# THAL – Protein THALLO in Arabidopsis thaliana

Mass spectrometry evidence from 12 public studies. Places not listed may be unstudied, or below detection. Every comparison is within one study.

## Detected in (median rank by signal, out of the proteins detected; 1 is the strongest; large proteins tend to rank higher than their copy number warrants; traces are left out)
* embryo  rank 1200 of 1900 (1 study)
* mature pollen  rank 2400 of 3700 (1 study)
* whole plant  rank 4300 of 10000 (1 study)
* root  rank 3700 of 6200 (2 studies, 2600 to 4900)
* seedling  rank 3700 of 5800 (1 study)

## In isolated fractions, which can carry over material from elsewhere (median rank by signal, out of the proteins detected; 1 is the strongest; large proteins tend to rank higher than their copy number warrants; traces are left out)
* root, plasma membrane  rank 1200 of 4800 (1 study)

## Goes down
* 24 h white light vs 0 h (etiolated) [whole seedlings of Arabidopsis thaliana Col-0 grown 3 days in the dark]: 7.3-fold (n=3)
* 48 h white light vs 0 h (etiolated) [whole seedlings of Arabidopsis thaliana Col-0 grown 3 days in the dark]: 11-fold (n=3)

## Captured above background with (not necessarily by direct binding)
* VRN1-FLAG line #37 IP vs IP in wild type without the transgene [anti-FLAG immunoprecipitates from crosslinked nuclei of Arabidopsis thaliana seedlings]: 6.2-fold (n=2)
* PININ-TurboID vs TurboID-YFP control [streptavidin pull-downs from 10-day-old Arabidopsis thaliana seedlings]: 5.8-fold (n=3)
* TurboID-ROP6 pull-down vs TurboID-YFP alone, both mock-treated [streptavidin pull-downs from 7-day-old Arabidopsis thaliana seedlings expressing TurboID-Venus-ROP6 vs streptavidin pull-downs from 7-day-old Arabidopsis thaliana seedlings expressing TurboID-YFP]: quantified only in ROP6 mock (n=3)
* TurboID-ROP6 pull-down vs TurboID-YFP alone, both IAA-treated [streptavidin pull-downs from 7-day-old Arabidopsis thaliana seedlings expressing TurboID-Venus-ROP6 vs streptavidin pull-downs from 7-day-old Arabidopsis thaliana seedlings expressing TurboID-YFP]: quantified only in ROP6 IAA (n=3)

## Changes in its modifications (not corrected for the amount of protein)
* S359 phosphorylation (Q8L3P4): phosphate vs phosphate-starved [Arabidopsis thaliana suspension cell cultures]: 5.7-fold higher (n=4)
* S524 and/or S544 phosphorylation (Q8L3P4): phosphate vs phosphate-starved [Arabidopsis thaliana suspension cell cultures]: 2.5-fold higher (n=4)
* T358 phosphorylation (Q8L3P4): phosphate vs phosphate-starved [Arabidopsis thaliana suspension cell cultures]: 2.5-fold higher (n=4)